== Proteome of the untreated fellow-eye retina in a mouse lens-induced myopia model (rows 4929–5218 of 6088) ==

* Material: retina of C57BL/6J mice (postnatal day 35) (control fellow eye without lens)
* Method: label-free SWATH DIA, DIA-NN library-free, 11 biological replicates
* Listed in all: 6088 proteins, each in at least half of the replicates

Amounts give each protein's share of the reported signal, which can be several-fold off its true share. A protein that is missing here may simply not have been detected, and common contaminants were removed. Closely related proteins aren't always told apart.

gene	abundance (ppm)
Acsl4	11
Kcnk1	11
Gla	11
Qsox2	11
Sh3pxd2b	11
Irf2bp2	11
Plcg1	11
Plcl2	11
Ciao1	11
Syne3	11
Sdcbp	11
Mrps18c	11
Slc35e1	11
Pom121	11
Slc13a5	11
Lrtm1	11
Reep1	11
Adgrb1	11
Cep290	11
Capn1	11
Ift52	11
Mios	11
Rrp7a	11
Dtnb	11
Lrrfip2	11
Bud23	11
Nptx1	10
Ncor2	10
TCAIM	10
Ksr1	10
Apaf1	10
Rragb	10
Paox	10
Nde1	10
Ip6k1	10
Epm2a	10
Xrcc4	10
Nelfe	10
Pank2	10
Ogn	10
Pde4dip	10
Pir	10
Sema4a	10
Slc2a13	10
Eepd1	10
Rbm28	10
Slu7	10
Rasa2	10
Slc6a5	10
Slc25a42	10
Foxred1	10
Acad11	10
Ildr2	10
Ech1	10
Ahsa2	10
Ppp3r1	10
Edil3	10
Gdpd5	10
Dpp10	10
Cep120	10
Tcf25	10
Golga3	10
Rictor	10
Nudt18	10
Tfap2b	10
Cactin	10
Chac2	10
Aff4	10
Arid4a	10
LRWD1	10
Stau2	10
Selenon	10
Polq	10
Rabgap1l	10
Exoc6b	10
Nudt7	10
Mrpl24	10
Trmt11	10
Six6	10
Sorcs1	10
Rpl7l1	10
Spout1	10
Robo2	10
Ebf3	10
Usp34	10
Nsmce1	10
Bcl9	10
Nova1	10
Sfswap	10
Fbxo21	10
Mink1	10
Kctd16	10
Stk11	10
Plekha2	10
Paxip1	10
Rbm33	10
Chd1	10
Nlrx1	10
Dvl1	10
Ak5	10
Vamp3	10
Phrf1	10
Map3k7	10
Fdft1	10
Helb	10
Bicral	10
Mark1	10
Steap3	10
Gabra2	10
Smc5	10
Sumf2	10
Nlk	10
Trmt1l	10
Syt3	10
Synpo2	10
Tmem106b	10
Slc15a2	10
Rimkla	10
Mcf2l	10
Ppp1r37	9.9
Cacng2	9.9
Itpr1	9.9
Dock1	9.9
Ptprn2	9.9
Ift122	9.9
Gabpb1	9.9
Mrpl40	9.9
Antkmt	9.9
Cacnb2	9.9
Ift81	9.9
Ptgfrn	9.9
Q9CYI0	9.9
Ano10	9.9
Samd14	9.9
Cnot4	9.9
Rcl1	9.9
Spire1	9.9
Slc6a7	9.9
Coq8b	9.9
Tax1bp1	9.9
Sphk1	9.9
Sh3kbp1	9.9
Aftph	9.9
Dusp23	9.9
Tsc2	9.9
Slc5a3	9.9
Smg5	9.9
Kptn	9.9
Fhit	9.8
Myo7a	9.8
Ajm1	9.8
Ttc4	9.8
Haghl	9.8
Lig1	9.8
Ttyh3	9.8
Ubqln4	9.8
Herc2	9.8
Smarca1	9.8
Mrps14	9.8
Slc4a1	9.8
Ogfod1	9.8
Kcmf1	9.8
Ncs1	9.8
Bltp1	9.8
Crbn	9.8
Kcnab3	9.8
Magee1	9.8
Kcnh2	9.8
Slc39a7	9.8
Erc2	9.8
Smarcc1	9.8
Scn3a	9.8
Setdb1	9.7
Kat8	9.7
Fsbp	9.7
Insyn2a	9.7
Grwd1	9.7
Zfyve19	9.7
Ccm2	9.7
Nck2	9.7
Abraxas2	9.7
Tbc1d10a	9.7
Tctn2	9.7
Psmg3	9.7
Aatk	9.7
Cdk7	9.7
Rufy2	9.7
Kat6a	9.7
Cluh	9.7
Pla2g7	9.6
Cd59a	9.6
Bmal1	9.6
Itgb5	9.6
Clmn	9.6
Suclg2	9.6
Nfrkb	9.6
S100a16	9.6
C3	9.6
Ascc1	9.6
Slit2	9.6
Recql	9.6
Arhgap23	9.6
Tbce	9.6
Cltrn	9.6
Lama5	9.6
Gcc1	9.6
Glcci1	9.6
Serinc3	9.6
Uvssa	9.5
Ttc39b	9.5
Rfx3	9.5
Ttpal	9.5
Cep41	9.5
Akr1b7	9.5
Pak5	9.5
Rcan1	9.5
Etv6	9.5
Baz2b	9.5
Shmt1	9.5
Ciao2a	9.5
Mvb12a	9.5
Hax1	9.5
Scpep1	9.5
Nop2	9.5
Aar2	9.5
Homer3	9.5
Cdk13	9.5
P4htm	9.5
Mrpl3	9.5
Hs1bp3	9.5
Nsmce2	9.4
Nlgn1	9.4
Ankh	9.4
Lmf2	9.4
Rbm34	9.4
Brd1	9.4
Gpx7	9.4
Otud4	9.4
Tes	9.4
Slain2	9.4
Telo2	9.4
Med16	9.4
Rere	9.4
Slc35a1	9.4
Abhd4	9.3
Msantd2	9.3
Atpaf2	9.3
Brd7	9.3
Shank1	9.3
Igtp	9.3
Actr5	9.3
Serac1	9.3
Sqstm1	9.3
Rbl2	9.3
Snx16	9.2
Clk3	9.2
Emsy	9.2
Slc35b2	9.2
Agfg2	9.2
Slx9	9.2
Ttc38	9.2
Pip5k1a	9.2
Usp6nl	9.2
Tcaf1	9.2
Rgl3	9.2
Selenom	9.2
Sin3b	9.2
Tigd2	9.2
Xylb	9.2
Slco4a1	9.2
Ldah	9.2
Rela	9.2
Polr2i	9.2
Lgsn	9.2
Fam171b	9.1
Nol10	9.1
Gpc6	9.1
Acot8	9.1
Ift74	9.1
Ugcg	9.1
Ypel5	9.1
Kcnj5	9.1
Kpna1	9.1
Rhof	9.1
Tex10	9.1
Alg9	9.1
Cert1	9
Acap2	9
Usp33	9
Shroom2	9